Title: Cavia porcellus PVALB – Parvalbumin alpha

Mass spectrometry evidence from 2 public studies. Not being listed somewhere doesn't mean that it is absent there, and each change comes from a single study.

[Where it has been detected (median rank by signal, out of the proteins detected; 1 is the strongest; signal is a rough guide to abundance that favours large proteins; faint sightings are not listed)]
  cochlea  rank 380 of 1300 (1 study)
  retina  rank 2100 of 6600 (1 study)
  choroid  rank 2400 of 6700 (1 study)
  sclera  rank 2300 of 6100 (1 study)